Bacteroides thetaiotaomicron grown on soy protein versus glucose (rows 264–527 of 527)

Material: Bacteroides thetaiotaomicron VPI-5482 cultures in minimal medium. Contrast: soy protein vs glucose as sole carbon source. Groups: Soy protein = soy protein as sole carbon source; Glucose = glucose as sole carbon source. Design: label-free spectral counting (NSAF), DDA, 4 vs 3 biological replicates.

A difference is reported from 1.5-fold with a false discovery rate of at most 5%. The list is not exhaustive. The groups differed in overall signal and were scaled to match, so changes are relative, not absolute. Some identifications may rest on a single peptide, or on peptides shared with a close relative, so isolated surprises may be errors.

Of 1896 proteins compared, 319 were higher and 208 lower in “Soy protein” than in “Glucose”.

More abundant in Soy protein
Gene	Protein	Fold	Same direction in
BT_1300	DUF2764 domain-containing protein	3.3×	4/4
tsaD	tRNA N6-adenosine threonylcarbamoyltransferase	3.3×	4/4
BT_4494	N-acetyltransferase domain-containing protein	3.3×	4/4
BT_3685	Beta-glucanase	3.3×	4/4
hutU	Urocanate hydratase (Urocanase) (EC 4.2.1.49) (Imidazolonepropionate hydrolase)	3.2×	4/4
BT_3874	DUF4488 domain-containing protein	3.2×	4/4
BT_2373	DUF3858 domain-containing protein	3.2×	4/4
BT_4536	DUF5655 domain-containing protein	3.1×	4/4
BT_0647	Thiamine phosphate pyrophosphorylase	3.1×	4/4
BT_2146	4-alpha-glucanotransferase (EC 2.4.1.25) (Amylomaltase) (Disproportionating enzyme)	3.1×	4/4
BT_3737	YtxH domain-containing protein	3.1×	4/4
BT_2564	AhpC/TSA family protein	3.1×	4/4
BT_4303	Glycogen debranching enzyme-related protein (4-alpha-glucanotransferase)	3.1×	4/4
uxaB	Altronate oxidoreductase	3.1×	4/4
BT_0685	Putative Na+/H+ exchanger	3×	4/4
BT_4337	Beta-hexosaminidase	3×	4/4
nadK	NAD kinase	3×	3/3
BT_3885	Putative phosphohydrolase, Icc family	3×	4/4
BT_4010	ParB domain-containing protein	3×	4/4
BT_3908	AAA_5 domain-containing protein	3×	4/4
BT_0408	YtxH domain-containing protein	3×	4/4
BT_2040	Putative outer membrane efflux protein	2.9×	4/4
BT_2946	Glycoside transferase family 4	2.9×	4/4
BT_1746	AAA_14 domain-containing protein	2.9×	4/4
BT_4191	Transmembrane protein	2.9×	4/4
xylA	Xylose isomerase	2.9×	4/4
BT_1872	Periplasmic beta-glucosidase	2.9×	4/4
BT_0776	DUF362 domain-containing protein	2.9×	4/4
BT_1294	Glycogen [starch] synthase, glycosyltransferase	2.9×	4/4
BT_1328	DUF3078 domain-containing protein	2.9×	4/4
BT_3933	Chorismate mutase/prephenate dehydratase (TyrA)	2.9×	4/4
BT_4247	SusC homolog	2.9×	4/4
BT_0601	UDP-N-acetylglucosamine 2-epimerase	2.9×	4/4
ppk	Polyphosphate kinase (EC 2.7.4.1) (ATP-polyphosphate phosphotransferase) (Polyphosphoric acid kinase)	2.8×	4/4
BT_2826	Two-component system sensor histidine kinase/response regulator, hybrid (One component system)	2.8×	4/4
BT_1838	Putative alanyl dipeptidyl peptidase	2.8×	4/4
BT_0907	BatA	2.8×	4/4
BT_1760	Glycoside hydrolase family 32	2.8×	4/4
murA	UDP-N-acetylglucosamine 1-carboxyvinyltransferase	2.8×	4/4
BT_4508	SEC-C motif-containing protein	2.8×	4/4
sucC	Succinate--CoA ligase [ADP-forming] subunit beta	2.8×	4/4
BT_1784	DUF4286 family protein	2.8×	4/4
BT_1192	Putative xylanase	2.8×	4/4
BT_1088	PorV domain-containing protein	2.7×	4/4
BT_1642	AAA-ATPase_like domain-containing protein	2.7×	4/4
BT_1433	Putative oxidoreductase	2.7×	4/4
BT_0083	HEPN_RiboL-PSP domain-containing protein	2.7×	4/4
BT_3470	Putative dehydrogenase	2.7×	4/4
BT_0702	Chloramphenicol acetyltransferase (CAT-III)	2.6×	4/4
BT_4375	Transcriptional regulator	2.6×	4/4
BT_1697	Pyruvate carboxylase subunit B	2.6×	4/4
BT_3465	Two-component system sensor histidine kinase/response regulator, hybrid (One-component system)	2.6×	4/4
BT_2749	Putative membrane-associated HD superfamily hydrolase	2.6×	4/4
BT_0928	Two-component system response regulator	2.6×	4/4
lpxK	Tetraacyldisaccharide 4'-kinase	2.6×	4/4
BT_2430	Hexokinase type III	2.6×	4/4
BT_3697	UDP-2,3-diacylglucosamine hydrolase	2.5×	4/4
BT_0770	YhcH/YjgK/YiaL family protein	2.5×	4/4
BT_2782	Long-chain-fatty-acid--CoA ligase	2.5×	4/4
BT_0690	Two-component system response regulator	2.4×	4/4
BT_3744	OMP_b-brl_2 domain-containing protein	2.4×	4/4
hflX	GTPase HflX (GTP-binding protein HflX)	2.4×	4/4
BT_4445	AAA-ATPase_like domain-containing protein	2.4×	4/4
cobB	NAD-dependent protein deacylase	2.4×	4/4
BT_3688	Putative acetyltransferase	2.4×	4/4
BT_2374	DUF3857 domain-containing protein	2.4×	4/4
BT_2036	Zeta_toxin domain-containing protein	2.4×	4/4
BT_1334	PhoH-like protein	2.3×	4/4
BT_3366	Glycoside transferase family 2	2.3×	4/4
BT_0781	DUF169 domain-containing protein	2.3×	4/4
kduI2	4-deoxy-L-threo-5-hexosulose-uronate ketol-isomerase 2	2.3×	4/4
BT_2744	Acetyltransferase	2.3×	3/3
kduI1	4-deoxy-L-threo-5-hexosulose-uronate ketol-isomerase 1	2.3×	4/4
uxuA	Mannonate dehydratase	2.3×	4/4
BT_1871	Retaining alpha-galactosidase	2.2×	4/4
BT_4361	Tetratricopeptide repeat protein	2.2×	4/4
BT_3376	Nucleotide sugar transaminase	2.2×	4/4
BT_0572	Acetohydroxyacid synthase small subunit Related	2.2×	4/4
purE	N5-carboxyaminoimidazole ribonucleotide mutase (N5-CAIR mutase) (EC 5.4.99.18) (5-(carboxyamino)imidazole ribonucleotide mutase)	2.2×	4/4
BT_2736	50S ribosomal protein L10	2.2×	4/4
BT_1763	SusC homolog	2.2×	4/4
BT_4254	Putative TPR domain protein	2.2×	4/4
hisC	Histidinol-phosphate aminotransferase	2.2×	4/4
BT_4530	ATP-dependent DNA helicase recG	2.1×	4/4
BT_4048	DUF1573 domain-containing protein	2.1×	4/4
BT_1479	ABC transporter ATP-binding protein	2.1×	4/4
hisG	ATP phosphoribosyltransferase	2.1×	4/4
BT_4553	NAD-dependent epimerase/dehydratase	2.1×	4/4
BT_3971	Glutathione peroxidase	2.1×	4/4
BT_4350	Tetrapyrrole methylase family protein/MazG family	2×	4/4
BT_0555	Amidophosphoribosyltransferase	2×	4/4
BT_0571	Phenylacetate-coenzyme A ligase (EC 6.2.1.30) (Phenylacetyl-CoA ligase)	2×	4/4
BT_2834	Peptidyl-dipeptidase	2×	4/4
atpG	ATP synthase gamma chain	2×	4/4
atpD	ATP synthase subunit beta	2×	4/4
BT_2441	Putative 5-nucleotidase/2,3-cyclic phosphodiesterase	2×	4/4
BT_4469	Uracil-DNA glycosylase family protein	2×	4/4
BT_3692	phosphate acetyltransferase (EC 2.3.1.8)	2×	4/4
BT_3334	Two-component system sensor histidine kinase/response regulator, hybrid (One-component system)	2×	4/4
dnaG	DNA primase (EC 2.7.7.101)	2×	4/4
BT_2662	Alpha-galactosidase (EC 3.2.1.22) (Melibiase)	2×	4/4
BT_2759	DUF2795 domain-containing protein	2×	4/4
BT_0486	Altronate hydrolase	1.9×	4/4
BT_2494	ABC transporter, ATP-binding protein	1.9×	4/4
BT_3152	ATP-dependent DNA helicase	1.9×	4/4
BT_1762	SusD homolog	1.9×	4/4
BT_2505	GntR family transcriptional regulator	1.9×	4/4
BT_1370	NAD dependent nucleotide-diphosphate-sugar epimerase	1.9×	4/4
rpsF	Small ribosomal subunit protein bS6	1.9×	4/4
BT_0701	Putative ATPase/kinase	1.8×	4/4
BT_1161	Aminopeptidase	1.8×	4/4
BT_1526	Inositol-3-phosphate synthase 1	1.8×	4/4
BT_3998	GTP pyrophosphokinase	1.8×	4/4
era	GTPase Era	1.8×	4/4
ruvB	Holliday junction branch migration complex subunit RuvB	1.8×	4/4
BT_4360	DUF3013 family protein	1.8×	4/4
rsfS	Ribosomal silencing factor RsfS	1.7×	4/4
BT_0185	Stress responsive A/B barrel domain-like protein	1.7×	4/4
BT_0817	Lipoprotein	1.7×	4/4
BT_1537	Putative NADH dehydrogenase	1.7×	4/4
lowQ_bin.43_Cage2_BGKAALBD_00194		1.7×	4/4
BT_0258	Putative glucosamine-6-phosphate deaminase-like protein BT_0258	1.7×	4/4
BT_1222	6-phosphogluconate dehydrogenase, decarboxylating (EC 1.1.1.44)	1.7×	4/4
BT_2090	Methylmalonyl-CoA mutase large subunit	1.6×	4/4
hcp	Hydroxylamine reductase	1.6×	4/4
BT_1226	Putative long-chain-fatty-acid--CoA ligase	1.6×	4/4
BT_2071	Isocitrate dehydrogenase	1.6×	4/4
BT_2388	ATP-binding protein	1.5×	4/4
BT_4041	DUF349 domain-containing protein	1.5×	4/4

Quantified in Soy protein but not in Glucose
Gene name	Name	Replicates detected
BT_1418	Quinol oxidase	4/4
BT_3869	UPF0246 protein BT_3869	4/4
BT_1284	Putative endo-beta-N-acetylglucosaminidase F1 (Mannosyl-glycoprotein endo-beta-N-acetyl-glucosaminidase F1)	4/4
BT_0170	Putative conserved membrane protein	4/4
BT_2117	Outer membrane protein, putative	4/4
BT_4109	Pectinesterase (EC 3.1.1.11)	4/4
BT_4716	Redox-sensitive transcriptional activator	4/4
BT_0688	cAMP-binding domain (Catabolite gene activator) transcriptional regulator	4/4
BT_1281	SusD homolog	4/4
BT_3169	Alpha-xylosidase	4/4
BT_1040		4/4
BT_3781	Metal-independent alpha-mannosidase	4/4
BT_3992	Putative anti-sigma factor	4/4
BT_0439	SusC homolog	4/4
BT_0355	Na+/glucose cotransporter	4/4
queC	7-cyano-7-deazaguanine synthase	4/4
BT_0434	Pyridine nucleotide-disulphide oxidoreductase-like protein	4/4
BT_2691	Methenyltetrahydrofolate cyclohydrolase	4/4
BT_0442	Glycerophosphoryl diester phosphodiesterase	4/4
BT_3467	Putatuve glycosylhydrolase	4/4
BT_1029	SusC homolog	4/4
BT_4105	Hexuronate transporter	4/4
BT_2810	Metallophosphoesterase	4/4

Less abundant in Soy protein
Symbol	Protein	Fold	Same direction in
BT_0955	HlyD_D23 domain-containing protein	2.1×	4/4
rplC	Large ribosomal subunit protein uL3	2.1×	4/4
BT_3996	Putative peptidase	2.1×	4/4
BT_4345	30S ribosomal protein S1	2.1×	4/4
groES	Co-chaperonin GroES	2.1×	4/4
rpmH	Large ribosomal subunit protein bL34	2.1×	4/4
BT_1688	Biotin carboxyl carrier protein (BCCP)	2.1×	4/4
leuC	3-isopropylmalate dehydratase large subunit	2.1×	4/4
BT_3263	deoxyribose-phosphate aldolase (EC 4.1.2.4) (2-deoxy-D-ribose 5-phosphate aldolase)	2.1×	4/4
BT_0679	Cation efflux system protein czcB	2.1×	4/4
BT_1916	Putative methylmalonyl-CoA decarboxylase biotin	2.1×	4/4
pyrH	Uridylate kinase	2.1×	4/4
ribBA	Riboflavin biosynthesis protein RibBA	2.1×	4/4
BT_1937	OMP_b-brl_3 domain-containing protein	2×	4/4
BT_4614	META domain-containing protein	2×	4/4
BT_3054	Succinate dehydrogenase flavoprotein subunit	2×	4/4
BT_1185	OmpA-related protein	2×	4/4
msrA	Multifunctional fusion protein	2×	4/4
nagB	Glucosamine-6-phosphate deaminase	2×	4/4
rpsN	Small ribosomal subunit protein uS14	2×	4/4
BT_0216	Putative rubrerythrin	2×	4/4
BT_2229	Thioredoxin	2×	4/4
BT_1480	DUF3805 domain-containing protein	2×	4/4
rpmB	Large ribosomal subunit protein bL28	2×	4/4
rpsU	30S ribosomal protein S21	2×	4/4
ychF	Ribosome-binding ATPase YchF	2×	4/4
BT_4211	phosphoribosylformylglycinamidine cyclo-ligase (EC 6.3.3.1) (AIR synthase) (Phosphoribosyl-aminoimidazole synthetase)	2×	4/4
BT_3802	Peptidyl-prolyl cis-trans isomerase (PPIase) (EC 5.2.1.8)	1.9×	4/4
lysA	Diaminopimelate decarboxylase	1.9×	4/4
rpsQ1	Small ribosomal subunit protein uS17A	1.9×	4/4
BT_3193	Putative coenzyme A transferase	1.9×	4/4
AB6-1_Cage3_bin.98_02280		1.9×	4/4
lowQ_bin.43_Cage2_BGKAALBD_00540		1.9×	4/4
tpiA	Triosephosphate isomerase	1.9×	4/4
BT_1107	Ferritin (EC 1.16.3.2)	1.9×	4/4
BT_3823	Putative bacterioferritin-related protein	1.9×	4/4
BT_4312	serine--tRNA ligase (EC 6.1.1.11) (Seryl-tRNA synthetase)	1.9×	4/4
BT_2076	Acetolactate synthase small subunit (AHAS) (ALS) (EC 2.2.1.6) (Acetohydroxy-acid synthase small subunit)	1.9×	4/4
BT_3560	TonB-dependent receptor	1.9×	4/4
rplX	Large ribosomal subunit protein uL24	1.9×	4/4
BT_1923	O-acetylhomoserine (Thiol)-lyase	1.9×	4/4
purA	Adenylosuccinate synthetase	1.9×	4/4
BT_2978	Transcriptional regulator	1.9×	4/4
BT_2510	Malate dehydrogenase	1.9×	4/4
BT_1678	DUF2520 domain-containing protein	1.9×	4/4
rplU	Large ribosomal subunit protein bL21	1.9×	4/4
nqrC	Na(+)-translocating NADH-quinone reductase subunit C	1.8×	4/4
purT	Formate-dependent phosphoribosylglycinamide formyltransferase	1.8×	4/4
BT_0128	Lipoprotein	1.8×	4/4
aroA	3-phosphoshikimate 1-carboxyvinyltransferase (EC 2.5.1.19) (5-enolpyruvylshikimate-3-phosphate synthase) (EPSP synthase) (EPSPS)	1.8×	4/4
proA	Gamma-glutamyl phosphate reductase	1.8×	4/4
rplN	Large ribosomal subunit protein uL14	1.8×	4/4
BT_2257	Lipoprotein, putative	1.8×	4/4
ilvD	Dihydroxy-acid dehydratase	1.8×	4/4
nusG	Transcription termination/antitermination protein NusG	1.8×	4/4
BT_4500	Fimbrillin family protein	1.8×	4/4
cmk	Cytidylate kinase	1.8×	4/4
BT_2156	Putative sugar phosphate isomerase/epimerase	1.8×	4/4
amb_Cage1_bin.62_01037		1.8×	4/4
BT_2542	Putative haloacid dehalogenase-like hydrolase	1.8×	4/4
BT_1259	Choloylglycine hydrolase	1.8×	4/4
BT_0219	Thioredoxin C-2	1.8×	4/4
BT_2077	Acetolactate synthase (EC 2.2.1.6)	1.7×	4/4
greA	Transcription elongation factor GreA (Transcript cleavage factor GreA)	1.7×	4/4
guaB	Inosine-5'-monophosphate dehydrogenase (IMP dehydrogenase) (IMPD) (IMPDH) (EC 1.1.1.205)	1.7×	4/4
pfkA2	ATP-dependent 6-phosphofructokinase 2	1.7×	4/4
BT_2817	Putative TonB-dependent receptor	1.7×	4/4
BT_1579	DUF4468 domain-containing protein	1.7×	4/4
adk	Adenylate kinase	1.7×	4/4
rplB	Large ribosomal subunit protein uL2	1.7×	4/4
gpmI	2,3-bisphosphoglycerate-independent phosphoglycerate mutase	1.7×	4/4
rplS	Large ribosomal subunit protein bL19	1.7×	4/4
BT_2079	Peptidyl-prolyl cis-trans isomerase (EC 5.2.1.8)	1.7×	4/4
BT_0970	D-ribitol-5-phosphate phosphatase	1.7×	4/4
fabH2	Beta-ketoacyl-[acyl-carrier-protein] synthase III 2	1.7×	4/4
nqrA	Na(+)-translocating NADH-quinone reductase subunit A	1.7×	4/4
map	Methionine aminopeptidase (MAP) (MetAP) (EC 3.4.11.18) (Peptidase M)	1.7×	4/4
BT_0261	Relaxosome protein TraM	1.7×	4/4
proS	Proline--tRNA ligase	1.7×	4/4
BT_3872	Pseudouridine synthase (EC 5.4.99.-)	1.6×	4/4
BT_3406	ABC transporter permease	1.6×	4/4
BT_1337	Putative aminopeptidase C	1.6×	4/4
BT_1439	SusD homolog	1.6×	4/4
BT_1789	Aminopeptidase	1.6×	4/4
BT_0418	Outer membrane porin F	1.6×	4/4
lysS	Lysine--tRNA ligase	1.6×	4/4
BT_0883	zf-RING_7 domain-containing protein	1.6×	4/4
glyQS	Glycine--tRNA ligase (EC 6.1.1.14) (Glycyl-tRNA synthetase) (GlyRS)	1.6×	4/4
grpE	Protein GrpE	1.6×	4/4
serC	Phosphoserine aminotransferase	1.6×	4/4
BT_1440	SusC homolog	1.6×	4/4
BT_2841	Pyruvate kinase (EC 2.7.1.40)	1.6×	4/4
pgk	Phosphoglycerate kinase	1.6×	4/4
BT_4699	Putative hydrolase, haloacid dehalogenase-like hydrolase	1.6×	4/4
dnaK	Chaperone protein DnaK	1.6×	4/4
clpB	Chaperone protein ClpB	1.6×	4/4
BT_4310	NADPH-dependent glutamate synthase small chain	1.6×	4/4
pheS	Phenylalanine--tRNA ligase alpha subunit	1.6×	4/4
rpmC	Large ribosomal subunit protein uL29	1.6×	4/4
der	GTPase Der	1.6×	4/4
BT_2256	Fumarate hydratase class I (EC 4.2.1.2)	1.6×	4/4
lowQ_bin.43_Cage2_BGKAALBD_00247		1.6×	4/4
gyrB	DNA gyrase subunit B (EC 5.6.2.2)	1.5×	4/4
BT_1979	Meso-diaminopimelate D-dehydrogenase (DAPDH) (Meso-DAP dehydrogenase) (EC 1.4.1.16)	1.5×	4/4
rpmI	Large ribosomal subunit protein bL35	1.5×	4/4
lpxC/fabZ	Bifunctional enzyme LpxC/FabZ	1.5×	4/4
purL	Phosphoribosylformylglycinamidine synthase	1.5×	4/4
infB	Translation initiation factor IF-2	1.5×	4/4
BT_2074	Acetohydroxy-acid isomeroreductase	1.5×	4/4
BT_0766	TPR_REGION domain-containing protein	1.5×	4/4
BT_2522	Xaa-Pro aminopeptidase	1.5×	4/4
BT_3569	SusC homolog	1.5×	4/4